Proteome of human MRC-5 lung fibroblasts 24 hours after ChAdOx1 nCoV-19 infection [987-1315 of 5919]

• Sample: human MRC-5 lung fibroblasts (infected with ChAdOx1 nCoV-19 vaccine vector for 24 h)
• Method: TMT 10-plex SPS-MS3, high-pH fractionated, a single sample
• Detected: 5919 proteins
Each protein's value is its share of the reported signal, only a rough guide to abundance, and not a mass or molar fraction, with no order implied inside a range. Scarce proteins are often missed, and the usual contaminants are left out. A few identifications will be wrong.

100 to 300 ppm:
{"Gene": "AACS", "Protein": "Acetoacetyl-CoA synthetase"}
{"Gene": "ABCF3", "Protein": "ATP-binding cassette sub-family F member 3"}
{"Gene": "ACBD3", "Protein": "Golgi resident protein GCP60"}
{"Gene": "ACOT7", "Protein": "Cytosolic acyl coenzyme A thioester hydrolase"}
{"Gene": "ACOT9", "Protein": "Acyl-coenzyme A thioesterase 9, mitochondrial"}
{"Gene": "ADAM10", "Protein": "Disintegrin and metalloproteinase domain-containing protein 10"}
{"Gene": "ADCY9", "Protein": "Adenylate cyclase type 9"}
{"Gene": "ADD3", "Protein": "Gamma-adducin"}
{"Gene": "ADK", "Protein": "Adenosine kinase"}
{"Gene": "AGFG1", "Protein": "Arf-GAP domain and FG repeat-containing protein 1"}
{"Gene": "AGL", "Protein": "Glycogen debranching enzyme"}
{"Gene": "AGO2", "Protein": "Protein argonaute-2"}
{"Gene": "AGPS", "Protein": "Alkyldihydroxyacetonephosphate synthase, peroxisomal"}
{"Gene": "AHNAK2", "Protein": "Protein AHNAK2"}
{"Gene": "AIFM1", "Protein": "Apoptosis-inducing factor 1, mitochondrial"}
{"Gene": "AK5", "Protein": "Adenylate kinase isoenzyme 5"}
{"Gene": "AKR1C1", "Protein": "Aldo-keto reductase family 1 member C1"}
{"Gene": "AKT1", "Protein": "RAC-alpha serine/threonine-protein kinase"}
{"Gene": "ANO10", "Protein": "Anoctamin-10"}
{"Gene": "AP1M1", "Protein": "AP-1 complex subunit mu-1"}
{"Gene": "AP3M1", "Protein": "AP-3 complex subunit mu-1"}
{"Gene": "APEX1", "Protein": "DNA repair nuclease/redox regulator APEX1"}
{"Gene": "APPL2", "Protein": "DCC-interacting protein 13-beta"}
{"Gene": "ARFGAP1", "Protein": "ADP-ribosylation factor GTPase-activating protein 1"}
{"Gene": "ARHGAP17", "Protein": "Rho GTPase-activating protein 17"}
{"Gene": "ARHGAP18", "Protein": "Rho GTPase-activating protein 18"}
{"Gene": "ARHGEF17", "Protein": "Rho guanine nucleotide exchange factor 17"}
{"Gene": "ARIH1", "Protein": "E3 ubiquitin-protein ligase ARIH1"}
{"Gene": "ARL3", "Protein": "ADP-ribosylation factor-like protein 3"}
{"Gene": "ARMC9", "Protein": "LisH domain-containing protein ARMC9"}
{"Gene": "ARMT1", "Protein": "Damage-control phosphatase ARMT1"}
{"Gene": "ARPC1A", "Protein": "Actin-related protein 2/3 complex subunit 1A"}
{"Gene": "ARPC3", "Protein": "Actin-related protein 2/3 complex subunit 3"}
{"Gene": "ASAH1", "Protein": "Acid ceramidase"}
{"Gene": "ASMTL", "Protein": "Probable bifunctional dTTP/UTP pyrophosphatase/methyltransferase protein"}
{"Gene": "ATP5PB", "Protein": "ATP synthase peripheral stalk subunit b, mitochondrial"}
{"Gene": "ATP5PF", "Protein": "ATP synthase peripheral stalk subunit F6, mitochondrial"}
{"Gene": "ATP6V1C1", "Protein": "V-type proton ATPase subunit C 1"}
{"Gene": "ATP6V1E1", "Protein": "V-type proton ATPase subunit E 1"}
{"Gene": "ATRX", "Protein": "Transcriptional regulator ATRX"}
{"Gene": "BAX", "Protein": "Apoptosis regulator BAX"}
{"Gene": "BCAR1", "Protein": "Breast cancer anti-estrogen resistance protein 1"}
{"Gene": "BLVRA", "Protein": "Biliverdin reductase A"}
{"Gene": "BPNT1", "Protein": "3'(2'),5'-bisphosphate nucleotidase 1"}
{"Gene": "CAB39", "Protein": "Calcium-binding protein 39"}
{"Gene": "CAT", "Protein": "Catalase"}
{"Gene": "CBX3", "Protein": "Chromobox protein homolog 3"}
{"Gene": "CCAR2", "Protein": "Cell cycle and apoptosis regulator protein 2"}
{"Gene": "CCDC6", "Protein": "Coiled-coil domain-containing protein 6"}
{"Gene": "CCND1", "Protein": "G1/S-specific cyclin-D1"}
{"Gene": "CD151", "Protein": "CD151 antigen"}
{"Gene": "CDC42BPA", "Protein": "Serine/threonine-protein kinase MRCK alpha"}
{"Gene": "CDC5L", "Protein": "Cell division cycle 5-like protein"}
{"Gene": "CDH13", "Protein": "Cadherin-13"}
{"Gene": "CEMIP2", "Protein": "Cell surface hyaluronidase CEMIP2"}
{"Gene": "CHMP4B", "Protein": "Charged multivesicular body protein 4b"}
{"Gene": "CLINT1", "Protein": "Clathrin interactor 1"}
{"Gene": "CLPTM1", "Protein": "Putative lipid scramblase CLPTM1"}
{"Gene": "CMAS", "Protein": "N-acylneuraminate cytidylyltransferase"}
{"Gene": "CMBL", "Protein": "Carboxymethylenebutenolidase homolog"}
{"Gene": "CMPK1", "Protein": "UMP-CMP kinase"}
{"Gene": "COG3", "Protein": "Conserved oligomeric Golgi complex subunit 3"}
{"Gene": "COL5A1", "Protein": "Collagen alpha-1(V) chain"}
{"Gene": "COPS3", "Protein": "COP9 signalosome complex subunit 3"}
{"Gene": "COPS4", "Protein": "COP9 signalosome complex subunit 4"}
{"Gene": "COPS5", "Protein": "COP9 signalosome complex subunit 5"}
{"Gene": "COX4I1", "Protein": "Cytochrome c oxidase subunit 4 isoform 1, mitochondrial"}
{"Gene": "CPNE3", "Protein": "Copine-3"}
{"Gene": "CPPED1", "Protein": "Serine/threonine-protein phosphatase CPPED1"}
{"Gene": "CPSF6", "Protein": "Cleavage and polyadenylation specificity factor subunit 6"}
{"Gene": "CPT1A", "Protein": "Carnitine O-palmitoyltransferase 1, liver isoform"}
{"Gene": "CRYAB", "Protein": "Alpha-crystallin B chain"}
{"Gene": "CRYBG3", "Protein": "Very large A-kinase anchor protein"}
{"Gene": "CTSC", "Protein": "Dipeptidyl peptidase 1"}
{"Gene": "CTTNBP2NL", "Protein": "CTTNBP2 N-terminal-like protein"}
{"Gene": "CUL4A", "Protein": "Cullin-4A"}
{"Gene": "DAPK3", "Protein": "Death-associated protein kinase 3"}
{"Gene": "DBNL", "Protein": "Drebrin-like protein"}
{"Gene": "DDAH1", "Protein": "N(G),N(G)-dimethylarginine dimethylaminohydrolase 1"}
{"Gene": "DDAH2", "Protein": "Putative hydrolase DDAH2"}
{"Gene": "DDX24", "Protein": "ATP-dependent RNA helicase DDX24"}
{"Gene": "DDX6", "Protein": "Probable ATP-dependent RNA helicase DDX6"}
{"Gene": "DHX36", "Protein": "ATP-dependent DNA/RNA helicase DHX36"}
{"Gene": "DKC1", "Protein": "H/ACA ribonucleoprotein complex subunit DKC1"}
{"Gene": "DLAT", "Protein": "Dihydrolipoyllysine-residue acetyltransferase component of pyruvate dehydrogenase complex, mitochondrial"}
{"Gene": "DLG1", "Protein": "Disks large homolog 1"}
{"Gene": "DLST", "Protein": "Dihydrolipoyllysine-residue succinyltransferase component of 2-oxoglutarate dehydrogenase complex, mitochondrial"}
{"Gene": "DNAJA1", "Protein": "DnaJ homolog subfamily A member 1"}
{"Gene": "DNAJB11", "Protein": "DnaJ homolog subfamily B member 11"}
{"Gene": "DPP4", "Protein": "Dipeptidyl peptidase 4"}
{"Gene": "DRG1", "Protein": "Developmentally-regulated GTP-binding protein 1"}
{"Gene": "EFHD2", "Protein": "EF-hand domain-containing protein D2"}
{"Gene": "EFL1", "Protein": "Elongation factor-like GTPase 1"}
{"Gene": "EIF2B1", "Protein": "Translation initiation factor eIF2B subunit alpha"}
{"Gene": "EIF3D", "Protein": "Eukaryotic translation initiation factor 3 subunit D"}
{"Gene": "EIF4A3", "Protein": "Eukaryotic initiation factor 4A-III"}
{"Gene": "EIF4H", "Protein": "Eukaryotic translation initiation factor 4H"}
{"Gene": "EMD", "Protein": "Emerin"}
{"Gene": "EMILIN1", "Protein": "EMILIN-1"}
{"Gene": "ENG", "Protein": "Endoglin"}
{"Gene": "EPHB2", "Protein": "Ephrin type-B receptor 2"}
{"Gene": "EPS15", "Protein": "Epidermal growth factor receptor substrate 15"}
{"Gene": "ERH", "Protein": "Enhancer of rudimentary homolog"}
{"Gene": "ERO1A", "Protein": "ERO1-like protein alpha"}
{"Gene": "ERP44", "Protein": "Endoplasmic reticulum resident protein 44"}
{"Gene": "EWSR1", "Protein": "RNA-binding protein EWS"}
{"Gene": "EXOC3", "Protein": "Exocyst complex component 3"}
{"Gene": "EXOC5", "Protein": "Exocyst complex component 5"}
{"Gene": "EXOC7", "Protein": "Exocyst complex component 7"}
{"Gene": "FAP", "Protein": "Prolyl endopeptidase FAP"}
{"Gene": "FBL", "Protein": "rRNA 2'-O-methyltransferase fibrillarin"}
{"Gene": "FGL2", "Protein": "Fibroleukin"}
{"Gene": "FKBP15", "Protein": "FK506-binding protein 15"}
{"Gene": "FKBP3", "Protein": "Peptidyl-prolyl cis-trans isomerase FKBP3"}
{"Gene": "FLOT1", "Protein": "Flotillin-1"}
{"Gene": "FNBP1", "Protein": "Formin-binding protein 1"}
{"Gene": "FXR2", "Protein": "RNA-binding protein FXR2"}
{"Gene": "G3BP2", "Protein": "Ras GTPase-activating protein-binding protein 2"}
{"Gene": "GAA", "Protein": "Lysosomal alpha-glucosidase"}
{"Gene": "GAK", "Protein": "Cyclin-G-associated kinase"}
{"Gene": "GAPVD1", "Protein": "GTPase-activating protein and VPS9 domain-containing protein 1"}
{"Gene": "GCC2", "Protein": "GRIP and coiled-coil domain-containing protein 2"}
{"Gene": "GCLC", "Protein": "Glutamate--cysteine ligase catalytic subunit"}
{"Gene": "GFM1", "Protein": "Elongation factor G, mitochondrial"}
{"Gene": "GGH", "Protein": "Gamma-glutamyl hydrolase"}
{"Gene": "GLB1", "Protein": "Beta-galactosidase"}
{"Gene": "GNS", "Protein": "N-acetylglucosamine-6-sulfatase"}
{"Gene": "GORASP2", "Protein": "Golgi reassembly-stacking protein 2"}
{"Gene": "GOT1", "Protein": "Aspartate aminotransferase, cytoplasmic"}
{"Gene": "GPD2", "Protein": "Glycerol-3-phosphate dehydrogenase, mitochondrial"}
{"Gene": "GRB2", "Protein": "Growth factor receptor-bound protein 2"}
{"Gene": "GRPEL1", "Protein": "GrpE protein homolog 1, mitochondrial"}
{"Gene": "H1-4", "Protein": "Histone H1.4"}
{"Gene": "H2AJ", "Protein": "Histone H2A.J"}
{"Gene": "HINT1", "Protein": "Adenosine 5'-monophosphoramidase HINT1"}
{"Gene": "HMGB2", "Protein": "High mobility group protein B2"}
{"Gene": "HNRNPH3", "Protein": "Heterogeneous nuclear ribonucleoprotein H3"}
{"Gene": "HPCAL1", "Protein": "Hippocalcin-like protein 1"}
{"Gene": "HSD17B10", "Protein": "3-hydroxyacyl-CoA dehydrogenase type-2"}
{"Gene": "HSD17B12", "Protein": "Very-long-chain 3-oxoacyl-CoA reductase"}
{"Gene": "HSDL2", "Protein": "Hydroxysteroid dehydrogenase-like protein 2"}
{"Gene": "HSPE1", "Protein": "10 kDa heat shock protein, mitochondrial"}
{"Gene": "HTT", "Protein": "Huntingtin"}
{"Gene": "IGFBP7", "Protein": "Insulin-like growth factor-binding protein 7"}
{"Gene": "IKBKG", "Protein": "NF-kappa-B essential modulator"}
{"Gene": "IPO4", "Protein": "Importin-4"}
{"Gene": "ITGB5", "Protein": "Integrin beta-5"}
{"Gene": "ITPA", "Protein": "Inosine triphosphate pyrophosphatase"}
{"Gene": "JAK1", "Protein": "Tyrosine-protein kinase JAK1"}
{"Gene": "JUP", "Protein": "Junction plakoglobin"}
{"Gene": "KIDINS220", "Protein": "Kinase D-interacting substrate of 220 kDa"}
{"Gene": "KIF13A", "Protein": "Kinesin-like protein KIF13A"}
{"Gene": "KLC2", "Protein": "Kinesin light chain 2"}
{"Gene": "KPNA2", "Protein": "Importin subunit alpha-1"}
{"Gene": "KPNA6", "Protein": "Importin subunit alpha-7"}
{"Gene": "LEMD3", "Protein": "Inner nuclear membrane protein Man1"}
{"Gene": "LGALS3", "Protein": "Galectin-3"}
{"Gene": "LMAN2", "Protein": "Vesicular integral-membrane protein VIP36"}
{"Gene": "LRBA", "Protein": "Lipopolysaccharide-responsive and beige-like anchor protein"}
{"Gene": "LRRC40", "Protein": "Leucine-rich repeat-containing protein 40"}
{"Gene": "LRRC47", "Protein": "Leucine-rich repeat-containing protein 47"}
{"Gene": "LUC7L2", "Protein": "Putative RNA-binding protein Luc7-like 2"}
{"Gene": "MAD1L1", "Protein": "Mitotic spindle assembly checkpoint protein MAD1"}
{"Gene": "MAN2B1", "Protein": "Lysosomal alpha-mannosidase"}
{"Gene": "MAP1S", "Protein": "Microtubule-associated protein 1S"}
{"Gene": "MAP7D1", "Protein": "MAP7 domain-containing protein 1"}
{"Gene": "MAPK3", "Protein": "Mitogen-activated protein kinase 3"}
{"Gene": "MARCKS", "Protein": "Myristoylated alanine-rich C-kinase substrate"}
{"Gene": "MAT2B", "Protein": "Methionine adenosyltransferase 2 subunit beta"}
{"Gene": "MBOAT7", "Protein": "Membrane-bound acylglycerophosphatidylinositol O-acyltransferase MBOAT7"}
{"Gene": "ME2", "Protein": "NAD-dependent malic enzyme, mitochondrial"}
{"Gene": "MGST1", "Protein": "Microsomal glutathione S-transferase 1"}
{"Gene": "MICAL1", "Protein": "[F-actin]-monooxygenase MICAL1"}
{"Gene": "MSH6", "Protein": "DNA mismatch repair protein Msh6"}
{"Gene": "MYCBP2", "Protein": "E3 ubiquitin-protein ligase MYCBP2"}
{"Gene": "NAA25", "Protein": "N-alpha-acetyltransferase 25, NatB auxiliary subunit"}
{"Gene": "NAA50", "Protein": "N-alpha-acetyltransferase 50"}
{"Gene": "NAMPT", "Protein": "Nicotinamide phosphoribosyltransferase"}
{"Gene": "NAPA", "Protein": "Alpha-soluble NSF attachment protein"}
{"Gene": "NAV1", "Protein": "Neuron navigator 1"}
{"Gene": "NDUFA9", "Protein": "NADH dehydrogenase [ubiquinone] 1 alpha subcomplex subunit 9, mitochondrial"}
{"Gene": "NDUFV1", "Protein": "NADH dehydrogenase [ubiquinone] flavoprotein 1, mitochondrial"}
{"Gene": "NDUFV3", "Protein": "NADH dehydrogenase [ubiquinone] flavoprotein 3, mitochondrial"}
{"Gene": "NF2", "Protein": "Merlin"}
{"Gene": "NOC3L", "Protein": "Nucleolar complex protein 3 homolog"}
{"Gene": "NOL9", "Protein": "Polynucleotide 5'-hydroxyl-kinase NOL9"}
{"Gene": "NPLOC4", "Protein": "Nuclear protein localization protein 4 homolog"}
{"Gene": "NUB1", "Protein": "NEDD8 ultimate buster 1"}
{"Gene": "NUFIP2", "Protein": "FMR1-interacting protein NUFIP2"}
{"Gene": "NUP153", "Protein": "Nuclear pore complex protein Nup153"}
{"Gene": "NUP155", "Protein": "Nuclear pore complex protein Nup155"}
{"Gene": "NUP98", "Protein": "Nuclear pore complex protein Nup98-Nup96"}
{"Gene": "NUTF2", "Protein": "Nuclear transport factor 2"}
{"Gene": "OCRL", "Protein": "Inositol polyphosphate 5-phosphatase OCRL"}
{"Gene": "OSBPL3", "Protein": "Oxysterol-binding protein-related protein 3"}
{"Gene": "P4HA2", "Protein": "Prolyl 4-hydroxylase subunit alpha-2"}
{"Gene": "PACSIN2", "Protein": "Protein kinase C and casein kinase substrate in neurons protein 2"}
{"Gene": "PAFAH1B2", "Protein": "Platelet-activating factor acetylhydrolase IB subunit alpha2"}
{"Gene": "PAPSS1", "Protein": "Bifunctional 3'-phosphoadenosine 5'-phosphosulfate synthase 1"}
{"Gene": "PCBP2", "Protein": "Poly(rC)-binding protein 2"}
{"Gene": "PDAP1", "Protein": "28 kDa heat- and acid-stable phosphoprotein"}
{"Gene": "PDIA5", "Protein": "Protein disulfide-isomerase A5"}
{"Gene": "PDLIM4", "Protein": "PDZ and LIM domain protein 4"}
{"Gene": "PDXDC1", "Protein": "Pyridoxal-dependent decarboxylase domain-containing protein 1"}
{"Gene": "PEAK1", "Protein": "Inactive tyrosine-protein kinase PEAK1"}
{"Gene": "PGM2L1", "Protein": "Glucose 1,6-bisphosphate synthase"}
{"Gene": "PHB1", "Protein": "Prohibitin 1"}
{"Gene": "PI4K2A", "Protein": "Phosphatidylinositol 4-kinase type 2-alpha"}
{"Gene": "PKN2", "Protein": "Serine/threonine-protein kinase N2"}
{"Gene": "PLCB3", "Protein": "1-phosphatidylinositol 4,5-bisphosphate phosphodiesterase beta-3"}
{"Gene": "PML", "Protein": "Protein PML"}
{"Gene": "PMM2", "Protein": "Phosphomannomutase 2"}
{"Gene": "PNP", "Protein": "Purine nucleoside phosphorylase"}
{"Gene": "PNPLA6", "Protein": "Patatin-like phospholipase domain-containing protein 6"}
{"Gene": "POLR2B", "Protein": "DNA-directed RNA polymerase II subunit RPB2"}
{"Gene": "POP1", "Protein": "Ribonucleases P/MRP protein subunit POP1"}
{"Gene": "PPIG", "Protein": "Peptidyl-prolyl cis-trans isomerase G"}
{"Gene": "PPIP5K2", "Protein": "Inositol hexakisphosphate and diphosphoinositol-pentakisphosphate kinase 2"}
{"Gene": "PPME1", "Protein": "Protein phosphatase methylesterase 1"}
{"Gene": "PPP1R9B", "Protein": "Neurabin-2"}
{"Gene": "PPP2CB", "Protein": "Serine/threonine-protein phosphatase 2A catalytic subunit beta isoform"}
{"Gene": "PRKACA", "Protein": "cAMP-dependent protein kinase catalytic subunit alpha"}
{"Gene": "PRKG1", "Protein": "cGMP-dependent protein kinase 1"}
{"Gene": "PRP4K", "Protein": "Serine/threonine-protein kinase PRP4 homolog"}
{"Gene": "PRPF6", "Protein": "Pre-mRNA-processing factor 6"}
{"Gene": "PRRC1", "Protein": "Protein PRRC1"}
{"Gene": "PSMB1", "Protein": "Proteasome subunit beta type-1"}
{"Gene": "PSMB2", "Protein": "Proteasome subunit beta type-2"}
{"Gene": "PSMB3", "Protein": "Proteasome subunit beta type-3"}
{"Gene": "PSMD14", "Protein": "26S proteasome non-ATPase regulatory subunit 14"}
{"Gene": "PSMD8", "Protein": "26S proteasome non-ATPase regulatory subunit 8"}
{"Gene": "PSME3", "Protein": "Proteasome activator complex subunit 3"}
{"Gene": "PSTPIP2", "Protein": "Proline-serine-threonine phosphatase-interacting protein 2"}
{"Gene": "PTPA", "Protein": "Serine/threonine-protein phosphatase 2A activator"}
{"Gene": "PTPRK", "Protein": "Receptor-type tyrosine-protein phosphatase kappa"}
{"Gene": "PUM3", "Protein": "Pumilio homolog 3"}
{"Gene": "RAB1B", "Protein": "Ras-related protein Rab-1B"}
{"Gene": "RAB34", "Protein": "Ras-related protein Rab-34"}
{"Gene": "RAB6A", "Protein": "Ras-related protein Rab-6A"}
{"Gene": "RALB", "Protein": "Ras-related protein Ral-B"}
{"Gene": "RANBP6", "Protein": "Ran-binding protein 6"}
{"Gene": "RAP1B", "Protein": "Ras-related protein Rap-1b"}
{"Gene": "RBM12", "Protein": "RNA-binding protein 12"}
{"Gene": "RBM28", "Protein": "RNA-binding protein 28"}
{"Gene": "RBM39", "Protein": "RNA-binding protein 39"}
{"Gene": "RBMS2", "Protein": "RNA-binding motif, single-stranded-interacting protein 2"}
{"Gene": "REEP5", "Protein": "Receptor expression-enhancing protein 5"}
{"Gene": "RETSAT", "Protein": "All-trans-retinol 13,14-reductase"}
{"Gene": "RFTN1", "Protein": "Raftlin"}
{"Gene": "RPA1", "Protein": "Replication protein A 70 kDa DNA-binding subunit"}
{"Gene": "RPL23", "Protein": "Large ribosomal subunit protein uL14"}
{"Gene": "RPL26", "Protein": "Large ribosomal subunit protein uL24"}
{"Gene": "RPL27A", "Protein": "Large ribosomal subunit protein uL15"}
{"Gene": "RPLP1", "Protein": "Large ribosomal subunit protein P1"}
{"Gene": "RPS18", "Protein": "Small ribosomal subunit protein uS13"}
{"Gene": "RPS21", "Protein": "Small ribosomal subunit protein eS21"}
{"Gene": "RPS23", "Protein": "Small ribosomal subunit protein uS12"}
{"Gene": "RPS25", "Protein": "Small ribosomal subunit protein eS25"}
{"Gene": "RPS28", "Protein": "Small ribosomal subunit protein eS28"}
{"Gene": "RPS6KA3", "Protein": "Ribosomal protein S6 kinase alpha-3"}
{"Gene": "RPS8", "Protein": "Small ribosomal subunit protein eS8"}
{"Gene": "RRM1", "Protein": "Ribonucleoside-diphosphate reductase large subunit"}
{"Gene": "RRP12", "Protein": "RRP12-like protein"}
{"Gene": "S100A13", "Protein": "Protein S100-A13"}
{"Gene": "SAFB2", "Protein": "Scaffold attachment factor B2"}
{"Gene": "SAMHD1", "Protein": "Deoxynucleoside triphosphate triphosphohydrolase SAMHD1"}
{"Gene": "SART3", "Protein": "Spliceosome associated factor 3, U4/U6 recycling protein"}
{"Gene": "SBDS", "Protein": "Ribosome maturation protein SBDS"}
{"Gene": "SEC13", "Protein": "Protein SEC13 homolog"}
{"Gene": "SEL1L", "Protein": "Protein sel-1 homolog 1"}
{"Gene": "SERPINB1", "Protein": "Leukocyte elastase inhibitor"}
{"Gene": "SERPINB8", "Protein": "Serpin B8"}
{"Gene": "SETD3", "Protein": "Actin-histidine N-methyltransferase"}
{"Gene": "SGTA", "Protein": "Small glutamine-rich tetratricopeptide repeat-containing protein alpha"}
{"Gene": "SH3KBP1", "Protein": "SH3 domain-containing kinase-binding protein 1"}
{"Gene": "SKP1", "Protein": "S-phase kinase-associated protein 1"}
{"Gene": "SLC38A10", "Protein": "Solute carrier family 38 member 10"}
{"Gene": "SMARCC2", "Protein": "SWI/SNF complex subunit SMARCC2"}
{"Gene": "SMURF2", "Protein": "E3 ubiquitin-protein ligase SMURF2"}
{"Gene": "SNX1", "Protein": "Sorting nexin-1"}
{"Gene": "SNX18", "Protein": "Sorting nexin-18"}
{"Gene": "SNX2", "Protein": "Sorting nexin-2"}
{"Gene": "SPART", "Protein": "Spartin"}
{"Gene": "SRA1", "Protein": "Steroid receptor RNA activator 1"}
{"Gene": "SRI", "Protein": "Sorcin"}
{"Gene": "SRPRB", "Protein": "Signal recognition particle receptor subunit beta"}
{"Gene": "SSBP1", "Protein": "Single-stranded DNA-binding protein, mitochondrial"}
{"Gene": "SSRP1", "Protein": "FACT complex subunit SSRP1"}
{"Gene": "STAU1", "Protein": "Double-stranded RNA-binding protein Staufen homolog 1"}
{"Gene": "SUPT16H", "Protein": "FACT complex subunit SPT16"}
{"Gene": "SUPT6H", "Protein": "Transcription elongation factor SPT6"}
{"Gene": "SURF4", "Protein": "Surfeit locus protein 4"}
{"Gene": "SYAP1", "Protein": "Synapse-associated protein 1"}
{"Gene": "SYNPO", "Protein": "Synaptopodin"}
{"Gene": "TARDBP", "Protein": "TAR DNA-binding protein 43"}
{"Gene": "TBL2", "Protein": "Transducin beta-like protein 2"}
{"Gene": "TGFB1I1", "Protein": "Transforming growth factor beta-1-induced transcript 1 protein"}
{"Gene": "TIMM44", "Protein": "Mitochondrial import inner membrane translocase subunit TIM44"}
{"Gene": "TM9SF2", "Protein": "Transmembrane 9 superfamily member 2"}
{"Gene": "TM9SF3", "Protein": "Transmembrane 9 superfamily member 3"}
{"Gene": "TNPO3", "Protein": "Transportin-3"}
{"Gene": "TPD52L2", "Protein": "Tumor protein D54"}
{"Gene": "TRIOBP", "Protein": "TRIO and F-actin-binding protein"}
{"Gene": "TRIP10", "Protein": "Cdc42-interacting protein 4"}
{"Gene": "TWF1", "Protein": "Twinfilin-1"}
{"Gene": "U2SURP", "Protein": "U2 snRNP-associated SURP motif-containing protein"}
{"Gene": "UBA5", "Protein": "Ubiquitin-like modifier-activating enzyme 5"}
{"Gene": "UBE2O", "Protein": "(E3-independent) E2 ubiquitin-conjugating enzyme"}
{"Gene": "UBE2Z", "Protein": "Ubiquitin-conjugating enzyme E2 Z"}
{"Gene": "UBLCP1", "Protein": "Ubiquitin-like domain-containing CTD phosphatase 1"}
{"Gene": "UBR1", "Protein": "E3 ubiquitin-protein ligase UBR1"}
{"Gene": "UBTF", "Protein": "Nucleolar transcription factor 1"}
{"Gene": "UGGT2", "Protein": "UDP-glucose:glycoprotein glucosyltransferase 2"}
{"Gene": "UMPS", "Protein": "Uridine 5'-monophosphate synthase"}
{"Gene": "USP10", "Protein": "Ubiquitin carboxyl-terminal hydrolase 10"}
{"Gene": "VAPB", "Protein": "Vesicle-associated membrane protein-associated protein B/C"}
{"Gene": "VCPIP1", "Protein": "Deubiquitinating protein VCPIP1"}
{"Gene": "VPS45", "Protein": "Vacuolar protein sorting-associated protein 45"}
{"Gene": "VPS4A", "Protein": "Vacuolar protein sorting-associated protein 4A"}
{"Gene": "VPS53", "Protein": "Vacuolar protein sorting-associated protein 53 homolog"}
{"Gene": "VTA1", "Protein": "Vacuolar protein sorting-associated protein VTA1 homolog"}
{"Gene": "WDR11", "Protein": "WD repeat-containing protein 11"}
{"Gene": "XPOT", "Protein": "Exportin-T"}
{"Gene": "XRN1", "Protein": "5'-3' exoribonuclease 1"}
{"Gene": "YBX1", "Protein": "Y-box-binding protein 1"}
{"Gene": "YKT6", "Protein": "Synaptobrevin homolog YKT6"}
{"Gene": "ZC3H15", "Protein": "Zinc finger CCCH domain-containing protein 15"}
{"Gene": "ZC3H7A", "Protein": "Zinc finger CCCH domain-containing protein 7A"}
{"Gene": "ZPR1", "Protein": "Zinc finger protein ZPR1"}